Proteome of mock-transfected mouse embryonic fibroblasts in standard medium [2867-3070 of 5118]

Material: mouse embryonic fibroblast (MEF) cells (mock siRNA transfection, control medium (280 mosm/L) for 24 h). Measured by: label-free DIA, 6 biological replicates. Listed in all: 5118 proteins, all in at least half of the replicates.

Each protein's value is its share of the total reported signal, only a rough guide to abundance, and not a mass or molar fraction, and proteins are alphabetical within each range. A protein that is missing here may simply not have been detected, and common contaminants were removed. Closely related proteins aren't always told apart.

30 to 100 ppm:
Armc6
Cdc42bpb
Commd2
Mccc1
Rcn3
Samd1
Stx4
Tmem19
Vps45

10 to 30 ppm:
Abhd12
Acad8
Adprh
Adprs
Ahdc1
Aldh1l2
Aldh4a1
Alg2
Alkbh5
Ankle2
Ano10
App
Arfgap3
Arl6ip6
Arsb
Ascc3
Bod1l
C1qbp
Cadm1
Camk2g
Cask
Cbr4
Ccdc134
Ccs
Cdc23
Cenpa
Cep170
Chd1
Chst14
Ckap2
Clcc1
Coa3
Cops7b
Cpt1a
Cttnbp2nl
Cul7
Dars2
Dcn
Ddr2
Dnajb6
Dnph1
Dock11
Dpp7
Dus3l
Egln1
Ehmt1
Eipr1
Epb41
Erc1
Exoc2
Exoc3
Exoc7
Exosc1
Exosc2
Fastkd2
Gabpa
Gemin6
Gfer
Glrx5
Gmppb
Golga2
Golim4
Golph3
Gpx4
Grn
Gtf3c5
Gusb
Hacd3
Hdac7
Hspb1
Ifi202
Ints5
Itpr1
Jak1
Junb
Kat2a
Kif15
Kntc1
Lias
Lman2l
Lox
Lrrfip2
Map1a
Mavs
Mcat
Mecr
Micos13
Mms19
Mmtag2
Mphosph10
Mpi
Mpp1
Mrpl32
Mrpl39
Mrps12
Mrps17
Mrps18a
Mrps2
Mrps35
Mrtfb
Msl1
Msto1
Myo1e
Naa30
Ncapd3
Nceh1
Ndrg3
Ndufa5
Ndufb3
Nedd1
Nek7
Nelfb
Neu1
Nhlrc2
Nisch
Nme3
Nol9
Nom1
Nrbp1
Nudt19
Nudt2
Orc2
Os9
Osbpl11
Pals1
Papola
Parl
Pbxip1
Pfdn1
Pgm3
Phf23
Plaur
Plcg1
Plekhf1
Plin2
Pnisr
Polr1g
Ppil4
Ppm1b
Ppp1r12c
Ppp1r13l
Ppp4r3a
Ppp6r3
Prrc2b
Pxn
Qrich1
Rab4a
Rabep2
Rcor1
Riok2
Rmdn3
Rnf2
Rpl7l1
Sbno1
Scel
Sde2
Septin10
Serpinb1a
Shroom2
Slc1a5
Slc27a3
Slc35b2
Slc4a2
Smarcd1
Smn1
Snf8
Stk3
Supv3l1
Svil
Syngr3
Tagln
Tamm41
Tanc1
Tars3
Tbc1d17
Tlk2/Tlk1
Tmx4
Tom1
Tom1l2
Tor1b
Trabd
Trim32
Trim56
Ube3c
Ufsp2
Urod
Usp16
Usp19
Usp47
Utp11
Vwa5a
Wdr48
Wnk1
Yipf5
Zdhhc5